# Klkb1 (Plasma kallikrein) in Rattus norvegicus

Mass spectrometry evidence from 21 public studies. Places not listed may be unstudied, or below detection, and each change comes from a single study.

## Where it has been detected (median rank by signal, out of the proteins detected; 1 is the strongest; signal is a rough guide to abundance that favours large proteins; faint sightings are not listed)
  blood plasma | rank 74 of 230 (3 studies, 74 to 130)
  skin | rank 400 of 780 (1 study)
  right atrium | rank 1400 of 5700 (1 study)
  cerebrospinal fluid | rank 630 of 990 (1 study)
  left atrium | rank 1600 of 5600 (1 study)
  heart | rank 1700 of 5500 (4 studies, 1200 to 3100)
  urine | rank 1100 of 1900 (1 study)
  heart left ventricle | rank 1600 of 3600 (2 studies, 1400 to 1800)
  left ventricle | rank 1900 of 5400 (1 study)
  right ventricle | rank 1900 of 5300 (1 study)
  neurointermediate lobe of pituitary | rank 3100 of 7400 (2 studies, 2600 to 3600)
  liver | rank 2900 of 4600 (3 studies, 2500 to 3100)
  lung | rank 4000 of 7600 (2 studies, 3000 to 5000)

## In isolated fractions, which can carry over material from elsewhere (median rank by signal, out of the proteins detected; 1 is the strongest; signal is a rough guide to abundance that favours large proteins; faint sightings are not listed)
  blood plasma, depleted of abundant proteins | rank 64 of 2800 (2 studies, 57 to 71)

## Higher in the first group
  lung tissue of rats; 3 h after oleic acid vs before treatment: 5.2× (n=3)
  lung tissue of rats; 6 h after oleic acid vs before treatment: 3.7× (n=3)
  spinal cord of adult Sprague-Dawley rats; cryoapplication spinal cord injury site vs intact (15 h): 5.1× (n=2)